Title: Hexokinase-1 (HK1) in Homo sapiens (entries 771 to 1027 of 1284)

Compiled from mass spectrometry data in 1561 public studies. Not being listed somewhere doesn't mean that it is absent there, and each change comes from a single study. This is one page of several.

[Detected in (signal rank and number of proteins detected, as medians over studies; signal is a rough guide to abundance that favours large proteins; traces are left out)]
- RS4;11 cells [no. 1500 of 5800 (1 study)]
- H4 neuroglioma cells [no. 1200 of 3500 (1 study)]
- melanoma tumor [no. 1000 of 2700 (1 study)]
- THP-1 cells [no. 1500 of 5100 (15 studies, middle half 1100 to 1800)]
- iPSC-derived midbrain progenitor cells [no. 1700 of 6700 (1 study)]
- AGS cells [no. 1500 of 5300 (3 studies, 620 to 2900)]
- NUGC cells [no. 980 of 2200 (1 study)]
- Hs68 cells [no. 710 of 1200 (1 study)]
- frontal lobe [no. 1100 of 3000 (1 study)]
- EBC-1 cells [no. 1500 of 5000 (2 studies, 1100 to 1900)]
- Ewing sarcoma cells [no. 1800 of 7300 (1 study)]
- lens [no. 670 of 980 (1 study)]
- SQ20B cells [no. 1200 of 3200 (1 study)]
- SIG-M5 cells [no. 1600 of 5800 (1 study)]
- NLF cells [no. 1300 of 3600 (1 study)]
- LS174T cells [no. 1500 of 4700 (2 studies, 1000 to 2000)]
- naive pluripotent stem cells [no. 1400 of 4300 (1 study)]
- H460 cells [no. 1500 of 4800 (2 studies, 1400 to 1700)]
- terminal ileum [no. 870 of 1500 (1 study)]
- sputum [no. 1000 of 2200 (2 studies, 700 to 1400)]
- bone marrow reticulocytes [no. 940 of 1700 (1 study)]
- tear fluid [no. 1100 of 2400 (3 studies, 570 to 1400)]
- imBMEP-A cells [no. 1300 of 3500 (1 study)]
- PL45 cells [no. 1100 of 2500 (1 study)]
- SupT1 cells [no. 1100 of 2300 (1 study)]
- MKN45 cells [no. 1100 of 2400 (1 study)]
- OCI cells [no. 1200 of 2900 (1 study)]
- C1R cells [no. 1100 of 2200 (1 study)]
- Ramos cells [no. 1600 of 4500 (5 studies, 710 to 3600)]
- EOL-1 cells [no. 1800 of 5900 (1 study)]
- Huh7 xenograft tumor (Homo sapiens with Mus musculus) [no. 1600 of 4400 (1 study)]
- bile [no. 1100 of 2000 (2 studies, 680 to 1500)]
- epithelial cells [no. 1300 of 2900 (1 study)]
- JSQ-3 cells [no. 1400 of 3300 (1 study)]
- pancreatic stroma [no. 1100 of 2000 (1 study)]
- embryo [no. 830 of 1200 (1 study)]
- Huh7 cells [no. 2100 of 7400 (8 studies, middle half 1600 to 3400)]
- OCI-AML3 cells [no. 1600 of 4300 (3 studies, 1400 to 1700)]
- LM3 cells [no. 1800 of 5300 (1 study)]
- ocular surface [no. 980 of 1600 (1 study)]
- MKN cells [no. 1200 of 2200 (1 study)]
- C-33 A cells [no. 920 of 1400 (1 study)]
- pancreatic islets [no. 1700 of 4700 (3 studies, 660 to 2000)]
- intrahepatic cholangiocarcinoma cell lines [no. 1300 of 2700 (1 study)]
- hESC-derived organoids [no. 2200 of 7200 (1 study)]
- drain fluid [no. 1000 of 1500 (1 study)]
- AMO-1 cells [no. 1900 of 5300 (1 study)]
- SeAx cells [no. 1600 of 3500 (1 study)]
- PANC-1 and stellate cell co-culture [no. 1300 of 2200 (1 study)]
- THP-1 cells (Homo sapiens with Semliki Forest virus) [no. 1900 of 4900 (1 study)]
- liver [no. 1900 of 4900 (15 studies, middle half 1200 to 2800)]
- Hep3B2.1-7 cells [no. 2200 of 6600 (1 study)]
- stem cell-derived islets [no. 1900 of 4700 (1 study)]
- Huh7 cells (Homo sapiens with Severe acute respiratory syndrome coronavirus 2) [no. 2500 of 7600 (1 study)]
- bone marrow plasma cells [no. 1800 of 3900 (1 study)]
- surgical drain fluid [no. 1200 of 1700 (1 study)]
- jejunal mucosa [no. 2400 of 6400 (1 study)]
- kidney organoids [no. 1900 of 3800 (2 studies, 1600 to 2200)]
- SK-MEL-239 cells [no. 2200 of 4700 (1 study)]
- ML-2 cells [no. 2500 of 5800 (1 study)]
- HepG2 cells [no. 2700 of 6700 (9 studies, middle half 1700 to 3300)]
- carotid artery [no. 1500 of 2200 (1 study)]
- mature monocyte-derived dendritic cells (Homo sapiens with human herpesvirus 1) [no. 2000 of 3800 (1 study)]
- MM.1S cells [no. 2700 of 6400 (6 studies, 640 to 3400)]
- hematopoietic stem cells [no. 2000 of 3500 (1 study)]
- mature monocyte-derived dendritic cells (Homo sapiens with human herpesvirus 2) [no. 2100 of 3800 (1 study)]
- HMEC-1 cells [no. 2100 of 3300 (1 study)]
- monocyte-derived mature dendritic cells (Homo sapiens with Human alphaherpesvirus 2) [no. 2200 of 3900 (1 study)]
- monocyte-derived mature dendritic cells (Homo sapiens with Human alphaherpesvirus 1) [no. 2300 of 3900 (1 study)]
- NB4 cells [no. 2900 of 6000 (1 study)]
- monocyte-derived mature dendritic cells [no. 2400 of 3800 (1 study)]
- BeWo b30 cells [no. 2600 of 4000 (1 study)]
- MUTZ-3 cells [no. 2700 of 4200 (1 study)]
- jejunal enterocytes [no. 3400 of 6200 (1 study)]
- A549-ACE2 cells (Homo sapiens with Severe acute respiratory syndrome-related coronavirus) [no. 3600 of 5700 (1 study)]
- germinal vesicle oocytes [no. 3900 of 6000 (1 study)]
- blastocyst [no. 3800 of 5800 (1 study)]
- intestinal organoid monolayers (Homo sapiens with microbial community) [no. 4200 of 6300 (1 study)]

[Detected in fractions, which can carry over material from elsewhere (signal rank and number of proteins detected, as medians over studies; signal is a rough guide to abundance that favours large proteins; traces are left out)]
- retina, RIPA buffer extract [no. 13 of 4600 (1 study)]
- cerebral cortex, synaptoneurosomes [no. 15 of 5400 (1 study)]
- SH-SY5Y cells, mitochondria [no. 12 of 3000 (1 study)]
- angular gyrus, sarkosyl-insoluble fraction [no. 28 of 7500 (1 study)]
- U2OS cells, mitochondria [no. 16 of 2100 (1 study)]
- PC-3 cells, membranes [no. 27 of 4600 (1 study)]
- angular gyrus, Sarkosyl-soluble fraction [no. 33 of 4000 (1 study)]
- SK-BR-3 cells, membranes [no. 26 of 2500 (1 study)]
- cingulate gyrus, sarkosyl-insoluble fraction [no. 20 of 1100 (1 study)]
- iPSC-derived cortical neurons, insoluble fraction [no. 36 of 3200 (1 study)]
- induced pluripotent stem cells, mitochondria-enriched membranes [no. 37 of 3300 (1 study)]
- substantia nigra, synaptosomes [no. 24 of 1100 (1 study)]
- fetal cortex cerebroids, insoluble extracellular matrix fraction [no. 43 of 2500 (1 study)]
- substantia nigra pars compacta, neuromelanin granules [no. 32 of 1200 (1 study)]
- white matter, extracellular vesicles [no. 58 of 3500 (1 study)]
- spinal cord, synaptoneurosomes [no. 80 of 5500 (1 study)]
- glioblastoma cells, mitochondria-associated membranes [no. 99 of 7500 (1 study)]
- brain white matter, myelin [no. 90 of 4600 (1 study)]
- brain, total lysate [no. 49 of 1100 (1 study)]
- middle frontal gyrus, membranes [no. 62 of 1700 (1 study)]
- frontal cortex, extracellular matrix [no. 47 of 900 (1 study)]
- MCF7 cells, membrane and organelle fraction [no. 69 of 1800 (1 study)]
- retina, lysis buffer extract [no. 120 of 4400 (1 study)]
- PC-3 cells, extracellular vesicles [no. 110 of 3600 (1 study)]
- MCF-12F cells, mitochondria [no. 92 of 2100 (1 study)]
- HCT116 cells, mitochondria [no. 110 of 2700 (1 study)]
- hippocampus, RIPA buffer extract [no. 130 of 4200 (1 study)]
- retinal pigment epithelium, mitochondria-enriched fraction [no. 140 of 4100 (1 study)]
- hippocampus, lysis buffer extract [no. 140 of 4300 (1 study)]
- fibroblasts, organelles (Homo sapiens with Murine respirovirus) [no. 180 of 6700 (1 study)]
- fibroblasts, organelles [no. 190 of 6700 (1 study)]
- frontal cortex, aggregate-depleted supernatant [no. 97 of 1500 (1 study)]
- prefrontal cortex, large extracellular vesicles [no. 81 of 1100 (1 study)]
- MDA-MB-231 cells, sheddome supernatant [no. 110 of 2100 (1 study)]
- adipocytes, mitochondria [no. 110 of 2000 (1 study)]
- HBEC34-KT cells, culture medium [no. 180 of 5000 (1 study)]
- parietal cortex, extracellular matrix [no. 62 of 590 (1 study)]
- engineered vascular tissue, soluble extract [no. 230 of 8100 (1 study)]
- Brodmann area 39 cortex, sarkosyl-insoluble fraction [no. 92 of 1200 (1 study)]
- T47D cells, mitochondria [no. 120 of 2100 (1 study)]
- cerebral cortex, microvessels [no. 220 of 6100 (1 study)]
- substantia nigra, neuromelanin granules [no. 120 of 1800 (1 study)]
- lung adenocarcinoma cell lines, membranes [no. 140 of 2200 (1 study)]
- engineered vascular tissue, ECM-enriched extract (guanidine) [no. 270 of 7800 (1 study)]
- fibroblasts, nucleus [no. 260 of 6600 (1 study)]
- frontal cortex, high-speed pellet [no. 100 of 1100 (1 study)]
- IMR-90 cells, insoluble fraction [no. 270 of 7300 (1 study)]
- MDA-MB-231 cells, mitochondria [no. 150 of 2100 (1 study)]
- K562 cells, NP-40-soluble fraction [no. 240 of 5400 (1 study)]
- cerebral cortex, sarkosyl-insoluble fraction [no. 140 of 1800 (1 study)]
- U2OS cells, mitochondrial membranes [no. 200 of 3600 (1 study)]
- gastric mucus, mucus [no. 100 of 970 (1 study)]
- trophectoderm stem cells, cell surface [no. 110 of 1000 (1 study)]
- HEK293 cells, soluble fraction [no. 230 of 4300 (1 study)]
- fibroblasts, nucleus (Homo sapiens with Murine respirovirus) [no. 300 of 6600 (1 study)]
- bronchoalveolar lavage fluid, depleted of abundant proteins [no. 150 of 1700 (1 study)]
- iPSC-derived astrocytes, culture medium [no. 210 of 3100 (1 study)]
- MCF7 cells, nucleus [no. 120 of 980 (1 study)]
- brain microvessels, microvessels [no. 150 of 1600 (1 study)]
- foreskin fibroblasts, nucleus [no. 250 of 4500 (1 study)]
- skin, soluble ECM extract [no. 100 of 700 (1 study)]
- MDA-MB-231 cells, membranes [no. 250 of 4300 (1 study)]
- MIA PaCa-2 cells, membranes [no. 180 of 2300 (1 study)]
- MDA-MB-231 cells, cell surface [no. 83 of 450 (1 study)]
- lung, insoluble fraction [no. 150 of 1400 (1 study)]
- hippocampus, extracellular matrix [no. 91 of 500 (1 study)]
- bronchial epithelial cells, mucus [no. 260 of 4000 (1 study)]
- HEK293 cells, mitochondria [no. 230 of 2900 (7 studies, 150 to 640)]
- fetal cortex cerebroids, soluble ECM fraction [no. 220 of 2800 (1 study)]
- HEK293T cells, mitoribosomes [no. 100 of 580 (1 study)]
- fetal cortex cerebroids, cellular CHAPS-soluble fraction [no. 230 of 2700 (1 study)]
- MCF-7 cells, extracellular vesicles [no. 210 of 2100 (3 studies, 91 to 240)]
- brain, extracellular matrix [no. 160 of 1200 (1 study)]
- pancreatic cancer cell lines, culture medium [no. 310 of 4100 (1 study)]
- platelets, secretome [no. 220 of 1900 (1 study)]
- nasal epithelial cells, mucus [no. 320 of 4000 (1 study)]
- brain, extracellular vesicles [no. 250 of 2400 (2 studies, 210 to 290)]
- HCT116 cells, nucleus [no. 300 of 3500 (2 studies, 280 to 320)]
- H1975 cells, culture medium [no. 180 of 1200 (1 study)]
- brain microvascular endothelial cells, extracellular vesicles [no. 240 of 2200 (2 studies, 140 to 330)]
- blood plasma, extracellular vesicles [no. 260 of 2500 (3 studies, 110 to 280)]
- H1650 cells, culture medium [no. 140 of 730 (1 study)]
- skeletal muscle, mitochondria-enriched fraction [no. 170 of 1100 (1 study)]
- SHEP21N cells, membranes [no. 300 of 3200 (1 study)]
- HEK293T cells, mitochondria [no. 290 of 2800 (2 studies, 150 to 430)]
- HAP1 cells, nucleus [no. 270 of 2400 (1 study)]
- activated naive B cells, organelles [no. 120 of 470 (1 study)]
- fibroblasts, mitochondria [no. 270 of 2300 (1 study)]
- U2OS cells, chromatin [no. 340 of 3600 (2 studies, 180 to 510)]
- Jurkat cells, nucleus [no. 250 of 1900 (1 study)]
- brain, sarkosyl-insoluble fraction [no. 300 of 2500 (1 study)]
- MDA-MB-468 cells, culture medium [no. 300 of 2400 (1 study)]
- vascular smooth muscle cells, extracellular vesicles [no. 380 of 3900 (1 study)]
- subventricular zone, extracellular matrix [no. 160 of 700 (1 study)]
- LNCaP cells, extracellular vesicles [no. 390 of 3800 (1 study)]
- cancer-associated fibroblasts, culture medium [no. 400 of 4100 (1 study)]
- NCI-H358 tumoroids, extracellular matrix extract [no. 320 of 2500 (1 study)]
- myotubes, culture medium [no. 320 of 2500 (1 study)]
- iPSC-derived astrocytes, extracellular vesicles [no. 410 of 3600 (1 study)]
- MDA-MB-231 cells, culture medium [no. 370 of 2800 (2 studies, 310 to 420)]
- metastatic melanoma tissue, extracellular vesicles [no. 550 of 6000 (1 study)]
- lung cancer cell lines, culture medium [no. 460 of 4100 (1 study)]
- platelets, extracellular vesicles [no. 200 of 810 (1 study)]
- HEK293 cells, nucleus [no. 250 of 1200 (1 study)]
- HCT116 cells, membranes [no. 350 of 2400 (1 study)]
- HEK293T cells, FUS droplets [no. 350 of 2400 (1 study)]
- hemodialysis filter membrane eluate, eluate [no. 230 of 1000 (1 study)]
- PNT2 cells, membranes [no. 400 of 3000 (1 study)]
- foreskin fibroblasts, cytoplasm [no. 570 of 5900 (1 study)]
- HUVEC, culture medium [no. 410 of 3100 (1 study)]
- trophectoderm stem cells, nanovesicles [no. 340 of 2100 (1 study)]
- colorectal cancer cell lines, culture medium [no. 470 of 4100 (1 study)]
- KM12L4a cells, culture medium [no. 390 of 2700 (1 study)]
- N/TERT keratinocytes, cell surface [no. 400 of 2800 (1 study)]
- RPE1 cells, chromatin [no. 510 of 4600 (1 study)]
- rhabdomyosarcoma cells, membranes [no. 500 of 4500 (1 study)]
- cerebral cortex, synaptosomes [no. 230 of 840 (1 study)]
- A549 cells, early endosomes (Homo sapiens with Influenza A virus) [no. 670 of 7400 (1 study)]
- HEK293F cells, microsomes [no. 470 of 3500 (1 study)]
- pancreatic ductal adenocarcinoma cells, secretome [no. 450 of 3100 (1 study)]
- glioblastoma cells, culture medium [no. 390 of 2300 (2 studies, 370 to 410)]
- SH-SY5Y cells, extracellular neuromelanin-like granules [no. 360 of 1900 (1 study)]
- H2228 cells, culture medium [no. 300 of 1300 (1 study)]
- placenta, extracellular matrix [no. 280 of 1100 (1 study)]
- DiFi cells, extracellular nanoparticles [no. 310 of 1300 (1 study)]
- fibroblasts, cytosol [no. 680 of 6100 (1 study)]
- pancreatic cancer cell lines, cell surface [no. 520 of 3600 (1 study)]
- NCI-H358 cells in decellularized lung scaffold, extracellular matrix extract (Homo sapiens with Rattus norvegicus) [no. 470 of 3000 (1 study)]
- HUVEC, extracellular matrix deposit [no. 360 of 1700 (1 study)]
- HEK293 cells, cytosol [no. 520 of 3500 (1 study)]
- pancreatic stellate cells, culture medium [no. 410 of 2100 (1 study)]
- NCCIT cells, membranes [no. 520 of 3400 (1 study)]
- cerebral cortex, insoluble fraction [no. 310 of 1200 (1 study)]
- LAPC-4 cells, extracellular vesicles [no. 680 of 5600 (1 study)]
- RPE1 cells, DNA-protein cross-links [no. 420 of 2200 (1 study)]
- HaCaT cells, culture medium [no. 310 of 1100 (1 study)]
- adipocytes, culture medium [no. 370 of 1600 (1 study)]
- fibroblasts, mitochondria-enriched membranes [no. 510 of 3100 (1 study)]
- HAP1 cells, mitochondria [no. 490 of 2700 (1 study)]
- IMR-90 cells, soluble fraction [no. 780 of 7100 (1 study)]
- RKO cells, culture medium [no. 440 of 2200 (1 study)]
- BEAS-2B cells, cytoplasm [no. 590 of 3800 (1 study)]
- breast cancer cell lines, culture medium [no. 360 of 1500 (1 study)]
- circulating angiogenic cells, culture medium [no. 320 of 1100 (1 study)]
- SK-N-BE(2)-C cells, plasma membrane [no. 680 of 4900 (1 study)]
- retina, extracellular vesicles [no. 350 of 1300 (1 study)]
- iPSC-derived astrocytes, extracellular vesicles (Homo sapiens with JC polyomavirus) [no. 580 of 3600 (1 study)]
- frontal cortex, sarkosyl-insoluble fraction [no. 450 of 2100 (1 study)]
- IMR-90 cells, lysosomes [no. 360 of 1300 (1 study)]
- HEK293T cells, microsomes [no. 800 of 6400 (1 study)]
- appendix, lysosome-enriched fraction [no. 460 of 2100 (1 study)]
- MHCCLM3 cells, extracellular vesicles [no. 380 of 1500 (1 study)]
- HCT116 cells, cytoplasm [no. 540 of 2700 (1 study)]
- fibroblasts, cytosol (Homo sapiens with Murine respirovirus) [no. 820 of 5900 (1 study)]
- EBV B lymphoblastoid cells, cell surface [no. 560 of 2700 (1 study)]
- aorta, anion exchange late peak [no. 440 of 1700 (1 study)]
- NGP cells, plasma membrane [no. 800 of 5500 (1 study)]
- U2OS cells, nucleus [no. 600 of 3100 (1 study)]
- Jurkat cells, extracellular vesicles [no. 660 of 3600 (1 study)]
- MRC-5 cells, membranes [no. 590 of 2800 (1 study)]
- P493-6 cells, membranes [no. 580 of 2700 (1 study)]
- HEK293 cells, nucleoplasm [no. 680 of 3700 (2 studies, 490 to 870)]
- neutrophils, cytosol [no. 440 of 1500 (1 study)]
- keratinocytes, culture medium [no. 460 of 1600 (1 study)]
- myoblasts, membranes [no. 640 of 3000 (1 study)]
- virions (Human betaherpesvirus 5 with Homo sapiens) [no. 620 of 2800 (1 study)]
- RS4;11 cells, cell surface [no. 610 of 2600 (1 study)]
- umbilical vein endothelial cells, mitochondria (Homo sapiens with Acinetobacter baumannii) [no. 610 of 2600 (1 study)]
- stem cells from human exfoliated deciduous teeth, culture medium [no. 560 of 2100 (1 study)]
- iPSC-derived cardiac fibroblast matrix, decellularized extracellular matrix [no. 930 of 5700 (1 study)]
- pancreatic cancer cell lines, nucleus [no. 660 of 2800 (1 study)]
- aorta, heparin cation exchange peak [no. 540 of 1900 (1 study)]
- BLaER1 cells, chromatin [no. 860 of 4800 (1 study)]
- dental pulp stem cells, culture medium [no. 600 of 2300 (1 study)]
- ASC52telo cells, extracellular vesicles [no. 760 of 3700 (1 study)]
- HEK293 cells, exported nanoparticle-condensate complexes [no. 630 of 2500 (1 study)]
- aorta, whole extract [no. 580 of 2000 (1 study)]
- umbilical vein endothelial cells, mitochondria [no. 720 of 2900 (1 study)]
- HD-MB03 cells, nucleus [no. 630 of 2200 (1 study)]